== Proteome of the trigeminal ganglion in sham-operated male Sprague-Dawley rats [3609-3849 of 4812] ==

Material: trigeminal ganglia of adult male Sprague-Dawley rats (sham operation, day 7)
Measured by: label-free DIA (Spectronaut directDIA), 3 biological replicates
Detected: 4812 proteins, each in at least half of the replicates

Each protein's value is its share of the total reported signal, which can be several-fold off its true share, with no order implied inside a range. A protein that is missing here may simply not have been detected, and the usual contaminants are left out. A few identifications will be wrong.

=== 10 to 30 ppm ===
A0A0G2K1N9; A0A8I5YCF3; A0A8I5ZYV4; Abca9 (ATP binding cassette subfamily A member 9) [A0A0G2K3S4]; Abcc4 (ATP-binding cassette subfamily C member 4) [F1M3J4]; Adam11 (ADAM metallopeptidase domain 11) [A0A1W2Q6C2]; Afap1 (Actin filament-associated protein 1) [Q8VH46]; Aida (Axin interactor, dorsalization associated) [A0A8I6GL24]; Andpro (Cystatin-related protein 1) [P22282]; Apba1 (Amyloid-beta A4 precursor protein-binding family A member 1) [O35430]; Arg2 (Arginase-2, mitochondrial) [O08701]; Arhgef18 (Rho/Rac guanine nucleotide exchange factor 18) [A0A8I5ZLL3]; Atg16l1 (Autophagy-related protein 16-1) [A0A0G2K9U6]; Atg5 (Autophagy protein 5) [Q3MQ06]; B0BNC9 (Quinone oxidoreductase-like protein 2); Bcar1 (Breast cancer anti-estrogen resistance protein 1) [Q63767]; Bcl2l13 (Bcl2-like 13) [A0A8I6ABQ2]; Becn1 (Beclin-1) [Q91XJ1]; Bmp2k (BMP-2 inducible kinase) [A0A8I5ZTX4]; Bnip1 (Vesicle transport protein SEC20) [Q8VHI8]; Bola2l2 (BolA-like protein 2) [A0A8I6AEV8]; Brap (BRCA1-associated protein) [A0A8I5Y120]; Cacnb3 (Voltage-dependent L-type calcium channel subunit beta-3) [P54287]; Camk1 (Calcium/calmodulin-dependent protein kinase type 1) [Q63450]; Camlg (Guided entry of tail-anchored proteins factor CAMLG) [Q6DGG9]; Carmil1 (Capping protein regulator and myosin 1 linker 1) [A0A0G2JXG7]; Cbr3 (Carbonyl reductase [NADPH] 3) [B2GV72]; Ccdc127 (Coiled-coil domain-containing protein 127) [Q6PEB9]; Ccny (Cyclin Y) [A0A8I5ZU57]; Ccnyl1 (Cyclin Y-like 1) [A0A8I5ZUQ3].
Ccp110 (Centriolar coiled-coil protein 110) [A0A8I5ZJN5]; Cd99l2 (CD99 antigen-like protein 2) [Q8R1R5]; Cemip2 (hyaluronoglucosaminidase) [A0A0G2JZA7]; Cep170b (Centrosomal protein 170B) [D4A1G8]; Cert1 (Ceramide transfer protein) [A0A8I5ZRB1]; Cfap410 (Cilia- and flagella-associated protein 410) [Q5RKG5]; Chmp6 (Charged multivesicular body protein 6) [A0A8I6AQ75]; Ciao3 (Cytosolic iron-sulfur assembly component 3) [Q5BK18]; Cirbp (Cold-inducible RNA-binding protein) [P60825]; Commd3 (COMM domain-containing protein 3) [Q6P9U3]; Commd5 (COMM domain-containing protein 5) [Q9ERR2]; Cpsf7 (Cleavage and polyadenylation specificity factor subunit 7) [Q5XI29]; Crtc1 (CREB-regulated transcription coactivator 1) [Q157S1]; Ctc1 (CST complex subunit CTC1) [A0A8I6AE77]; Ctnnbip1 (Beta-catenin-interacting protein 1) [Q4KM58]; Ctsl (Procathepsin L) [P07154]; Cybc1 (Cytochrome b-245 chaperone 1) [Q6AYA6]; D3ZZ62; Dars2 (Aspartate--tRNA ligase, mitochondrial) [Q3KRD0]; Ddc (Aromatic-L-amino-acid decarboxylase) [P14173]; Ddo (D-aspartate oxidase) [D3ZDM7]; Ddr1 (Epithelial discoidin domain-containing receptor 1) [Q63474]; Ddx23 (RNA helicase) [G3V9M1]; Dennd2b (DENN domain containing 2B) [A0A8I5ZM26]; Dennd4b (DENN domain containing 4B) [A0A8I6AH06]; Dhodh (Dihydroorotate dehydrogenase (quinone), mitochondrial) [Q63707]; Dhrs4 (Dehydrogenase/reductase SDR family member 4) [Q8VID1]; Dis3 (DIS3 homolog, exosome endoribonuclease and 3'-5' exoribonuclease) [F7EPZ4]; Dnajb12 (DnaJ heat shock protein family (Hsp40) member B12) [F7F4L4]; Dnajc9 (DnaJ heat shock protein family (Hsp40) member C9) [A0A8I5ZVX9].
Dock4 (Dedicator of cytokinesis protein 4) [A0A8I5ZNR8]; Dock6 (Dedicator of cytokinesis 6) [A0A0G2KAH4]; Dpt (Dermatopontin) [B2RZ77]; Dstyk (Dual serine/threonine and tyrosine protein kinase) [Q6XUX2]; Ecsit (Evolutionarily conserved signaling intermediate in Toll pathway, mitochondrial) [Q5XIC2]; Efnb1 (Ephrin-B1) [Q6P7B6]; Ehbp1 (EH domain binding protein 1) [A0A8I5ZKB4]; Eif2s3y (Eukaryotic translation initiation factor 2 subunit 3, Y-linked) [C9WPN6]; Eipr1 (EARP and GARP complex-interacting protein 1) [Q5PPK9]; Elp5 (Elongator complex protein 5) [B0BMU7]; Eml3 (Echinoderm microtubule-associated protein-like 3) [D4A4R1]; Ercc1 (ERCC excision repair 1, endonuclease non-catalytic subunit) [D3ZAQ9]; Eri3 (ERI1 exoribonuclease family member 3) [A0A1B0GWR1]; Exosc3 (Ribosomal RNA-processing protein 40) [D3ZT51]; Faim (Fas apoptotic inhibitory molecule 1) [Q8R5H8]; Fbxw17 (F-box and WD-40 domain protein 17) [D3Z9G1]; Fhip2a (FHF complex subunit HOOK interacting protein 2A) [A0A8I5ZMI3]; Fhl3 (Four and a half LIM domains protein 3) [A0A8I5ZYD8]; G3V6E4; Gaa (Lysosomal alpha-glucosidase) [Q6P7A9]; Gbf1 (Golgi brefeldin A resistant guanine nucleotide exchange factor 1) [F1M8X9]; Gbp2 (Guanylate-binding protein 2) [Q63663]; Gde1 (Glycerophosphodiester phosphodiesterase 1) [Q9JL55]; Hba-a3 (Hemoglobin alpha, adult chain 3) [Q63910]; Hccs (Holocytochrome c-type synthase) [D3ZL85]; Hcls1 (Hematopoietic cell specific Lyn substrate 1) [F7F5Q9]; Hdac6 (Protein deacetylase HDAC6) [A0A8I6GM68]; Hddc3 (Guanosine-3',5'-bis(diphosphate) 3'-pyrophosphohydrolase MESH1) [D4A500]; Hdhd3 (Haloacid dehalogenase-like hydrolase domain-containing protein 3) [A6J7V3]; Hk2 (Hexokinase-2) [P27881].
Hmbs (Porphobilinogen deaminase) [P19356]; Hnrnph2 (Heterogeneous nuclear ribonucleoprotein H2) [Q6AY09]; Hoga1 (4-hydroxy-2-oxoglutarate aldolase 1) [A0A8I6A2K2]; Hscb (HscB mitochondrial iron-sulfur cluster co-chaperone) [A0A8I5ZYF5]; Icam1 (Intercellular adhesion molecule 1) [Q00238]; Igf2 (Insulin-like growth factor 2) [P01346]; Igf2r (Insulin-like growth factor 2 receptor) [A0A8I6AI55]; Igtp (Interferon gamma induced GTPase) [A0A8I5ZSB0]; Inpp5f (Inositol polyphosphate-5-phosphatase F) [A0A8I6A7M9]; Inpp5k (Inositol polyphosphate-5-phosphatase K) [A0A0G2K2Z2]; Itga1 (Integrin alpha-1) [P18614]; Itgb3 (Integrin beta-3) [Q8R2H2]; Itgb8 (Integrin beta) [A0A0G2JVU1]; Kbtbd2 (Kelch repeat and BTB domain containing 2) [D3ZVS6]; Kctd10 (BTB/POZ domain-containing adapter for CUL3-mediated RhoA degradation protein 3) [Q7TPL3]; Khk (Ketohexokinase) [Q02974]; Klhl22 (Kelch-like protein 22) [D3ZZC3]; Lacc1 (Laccase domain containing 1) [D3ZCD2]; Lgals5 (Galectin-5) [P47967]; Lmcd1 (LIM and cysteine-rich domains protein 1) [Q6AYF2]; Lrch3 (Leucine rich repeats and calponin homology domain containing 3) [A0A8I5ZJI0]; Mamdc2 (MAM domain-containing protein 2) [F1M9P7]; Mboat2 (Membrane-bound glycerophospholipid O-acyltransferase 2) [Q3T1J2]; Mertk (Tyrosine-protein kinase Mer) [P57097]; Metap1 (Methionine aminopeptidase) [D3ZE72]; Mfap2 (Microfibril associated protein 2) [D3Z952]; Mgrn1 (E3 ubiquitin-protein ligase MGRN1) [Q5XIQ4]; Micall1 (MICAL-like protein 1) [D3ZQL6]; Mkrn2 (E3 ubiquitin-protein ligase makorin-2) [F7EMI5]; Mpdz (Multiple PDZ domain protein) [O55164].
Mpzl1 (Myelin protein zero-like protein 1) [Q6AYT8]; Msto1 (Protein misato homolog 1) [D3ZMW3]; Mtmr1 (phosphatidylinositol-3,5-bisphosphate 3-phosphatase) [A0A0G2JUZ0]; Mycbp2 (E3 ubiquitin-protein ligase MYCBP2) [A0A1W2Q616]; Myh4 (Myosin heavy chain 4) [F1LMU0]; Nbeal1 (Neurobeachin-like 1) [A0A8I5ZZR5]; Ndufaf7 (Protein arginine methyltransferase NDUFAF7, mitochondrial) [Q5XI79]; Nfia (Nuclear factor 1 A-type) [P09414]; Nfu1 (NFU1 iron-sulfur cluster scaffold homolog, mitochondrial) [D3ZA85]; Ngfr (Tumor necrosis factor receptor superfamily member 16) [P07174]; Ninj2 (Ninjurin-2) [Q9JHE8]; Npl (N-acetylneuraminate lyase) [Q66H59]; Nrbp1 (Nuclear receptor-binding protein) [A0A8I6GAD6]; Nudt11 (Diphosphoinositol polyphosphate phosphohydrolase 3-alpha) [D3ZYH3]; Numb (Protein numb homolog) [Q2LC84]; Nup88 (Nuclear pore complex protein Nup88) [O08658]; Pard3 (Partitioning defective 3 homolog) [Q9Z340]; Parvb (Parvin, beta) [A0A0G2KB09]; Pcbd1 (Pterin-4-alpha-carbinolamine dehydratase) [P61459]; Pcm1 (Pericentriolar material 1) [A0A0G2K0X1]; Pdk2 ([Pyruvate dehydrogenase (acetyl-transferring)] kinase isozyme 2, mitochondrial) [Q64536]; Pdp1 ([Pyruvate dehydrogenase [acetyl-transferring]]-phosphatase 1, mitochondrial) [O88483]; Pds5b (Sister chromatid cohesion protein PDS5 homolog B) [Q6TRW4]; Pgap1 (GPI inositol-deacylase) [Q765A7]; Pi4k2a (Phosphatidylinositol 4-kinase type 2-alpha) [Q99M64]; Pigk (GPI-anchor transamidase) [A0A8I6A6T0]; Pik3ca (Phosphatidylinositol 4,5-bisphosphate 3-kinase catalytic subunit alpha isoform) [A0A0G2K344]; Pip4k2b (Phosphatidylinositol 5-phosphate 4-kinase type-2 beta) [O88377]; Pitpnm2 (Phosphatidylinositol transfer protein, membrane-associated 2) [A0A0G2JW50]; Pltp (Phospholipid transfer protein) [A0A8I6AGE7].
Plxna4 (Plexin-A4) [D3ZES7]; Pofut1 (GDP-fucose protein O-fucosyltransferase 1) [Q6EV70]; Poldip2 (Polymerase delta-interacting protein 2) [E9PT51]; Polr2b (DNA-directed RNA polymerase subunit beta) [G3V8Y5]; Ppip5k2 (Inositol hexakisphosphate and diphosphoinositol-pentakisphosphate kinase) [A0A096MK18]; Ppm1g (Protein phosphatase 1G) [F1LNI5]; Ppp3cc (Serine/threonine-protein phosphatase) [A0A0G2K820]; Prkcq (Protein kinase C theta type) [Q9WTQ0]; Prmt3 (Protein arginine N-methyltransferase 3) [O70467]; Prpf4 (U4/U6 small nuclear ribonucleoprotein Prp4) [D4A7J8]; Prrt2 (Proline-rich transmembrane protein 2) [D3ZFB6]; Ptbp2 (Polypyrimidine tract-binding protein 2) [Q66H20]; Ptp4a2 (Protein tyrosine phosphatase type IVA 2) [Q6P9X4]; Ptpn1 (Tyrosine-protein phosphatase non-receptor type 1) [P20417]; Ptpn9 (Tyrosine-protein phosphatase non-receptor type 9) [Q641Z2]; Ptpre (Receptor-type tyrosine-protein phosphatase epsilon) [B2GV87]; Q6MG12 (Uncharacterized protein C6orf136 homolog); Rab11fip5 (Rab11 family-interacting protein 5) [A0A0G2K4A0]; Rab7b (Ras-related protein Rab-7b) [A0A8I6A7M1]; Rab8a (Ras-related protein Rab-8A) [P35280]; Rbm10 (RNA-binding protein 10) [P70501]; Rbm17 (Splicing factor 45) [Q6AY02]; Rbm25l1 (RNA binding motif protein 25-like 1) [A0A8I5ZWC8]; Recql (ATP-dependent DNA helicase Q1) [Q6AYJ1]; Rela (Transcription factor p65) [Q7TQN4]; RGD1309362 (Similar to interferon-inducible GTPase) [F7F0H6]; Rhbdf1 (Inactive rhomboid protein 1) [Q499S9]; Ric8b (Chaperone Ric-8B) [Q80ZG0]; Rmnd1 (Required for meiotic nuclear division 1 homolog) [A0A8I6ALC7]; Rnf114 (E3 ubiquitin-protein ligase RNF114) [Q6J2U6].
Rpl21 (Large ribosomal subunit protein eL21) [P20280]; Rprd1b (Regulation of nuclear pre-mRNA domain-containing protein) [A0A8I6AFR9]; Rps6ka1 (Ribosomal protein S6 kinase alpha-1) [Q63531]; Rps6ka2 (non-specific serine/threonine protein kinase) [A0A8I5Y0U0]; Scyl1 (N-terminal kinase-like protein) [Q5M9F8]; Sec16a (Protein transport protein sec16) [A0A8I5ZPJ7]; Sec23b (Protein transport protein SEC23) [A0A8I5ZKS5]; Sema4c (Semaphorin 4C) [A0A096MJS2]; Serpina4 (Serpin family A member 4) [Q5M8C3]; Sh3gl3 (Endophilin-A3) [O35180]; Slc39a10 (Solute carrier family 39 member 10) [A0A1W2Q626]; Smarce1 (SWI/SNF-related matrix-associated actin-dependent regulator of chromatin subfamily E member 1) [Q56A18]; Smpd1 (Sphingomyelin phosphodiesterase) [F7ETC0]; Snapin (SNARE-associated protein Snapin) [P60192]; Snu13 (NHP2-like protein 1) [P55770]; Specc1l (Cytospin-A) [Q2KN99]; Spp2 (Secreted phosphoprotein 24) [Q62740]; Spryd4 (SPRY domain-containing protein 4) [Q4FZT8]; Sptlc2 (Serine palmitoyltransferase 2) [Q3B7D2]; Ssu72 (RNA polymerase II subunit A C-terminal domain phosphatase SSU72) [Q4KLK9]; Stab1 (Stabilin 1) [D3ZWH1]; Stag1 (Cohesin subunit SA) [A0A0G2K9G6]; Stard5 (StAR-related lipid transfer protein 5) [D3ZN38]; Stat6 (Signal transducer and activator of transcription) [A0A0G2K2M3]; Stk10 (Serine/threonine-protein kinase 10) [E9PTG8]; Stmn3 (Stathmin-3) [A0A0G2K8P5]; Stx18 (Syntaxin-18) [Q68FW4]; Sult1a1 (Sulfotransferase 1A1) [P17988]; Synj2bp (Synaptojanin-2-binding protein) [Q9WVJ4]; Taf15 (TATA-box binding protein associated factor 15) [A0A0G2K3Z7].
Tars3 (threonine--tRNA ligase) [A0A8I6AAW1]; Tax1bp1 (Tax1-binding protein 1 homolog) [Q66HA4]; Tbc1d22a (TBC1 domain family, member 22a) [A0A8I5ZPV1]; Tbc1d24 (TBC1 domain family member 24) [A0A0G2K5B0]; Tbc1d4 (TBC1 domain family, member 4) [A0A8I6ABF1]; Tbck (TBC1 domain containing kinase) [A0A0G2K9Q0]; Tbrg4 (FAST kinase domain-containing protein 4) [Q5M9G9]; Tdrd7 (Tudor domain-containing protein 7) [Q9R1R4]; Tdrp (Testis development-related protein) [Q498E2]; Tfb1m (Dimethyladenosine transferase 1, mitochondrial) [Q811P6]; Thumpd1 (THUMP domain-containing protein 1) [Q5M943]; Timm21 (Mitochondrial import inner membrane translocase subunit Tim21) [Q5U2X7]; Tmed2 (Transmembrane emp24 domain-containing protein 2) [Q63524]; Tmem47 (Transmembrane protein 47) [D3ZBB3]; Tmem67 (Meckelin) [P0C152]; Tmprss5 (Transmembrane serine protease 5) [F1LSP0]; Trip12 (E3 ubiquitin-protein ligase TRIP12) [F1LP64]; Ttc39b (Tetratricopeptide repeat protein 39B) [D3ZC96]; Tuba8 (Tubulin alpha-8 chain) [Q6AY56]; Uaca (Uveal autoantigen with coiled-coil domains and ankyrin repeats) [A0A0G2JT68]; Uchl5 (Ubiquitin carboxyl-terminal hydrolase) [A0A0G2K2A5]; Usp54 (ubiquitinyl hydrolase 1) [A0A0G2JTN3]; Vhl (von Hippel-Lindau disease tumor suppressor) [Q64259]; Vps33a (Vacuolar protein sorting-associated protein 33A) [Q3KRF0]; Vps37b (VPS37B subunit of ESCRT-I) [A0A8I6A711]; Wdr26 (WD repeat-containing protein 26) [F1LTR1]; Wfs1 (Wolframin ER transmembrane glycoprotein) [E9PT53]; Ythdf3 (YTH domain-containing family protein) [A0A8I6ACC2]; Zfyve19 (Zinc finger FYVE-type containing 19) [A0A8J8Y9Q4]; Zhx2 (Zinc fingers and homeoboxes protein 2) [Q80VX4].
Zranb2 (Zinc finger Ran-binding domain-containing protein 2) [O35986].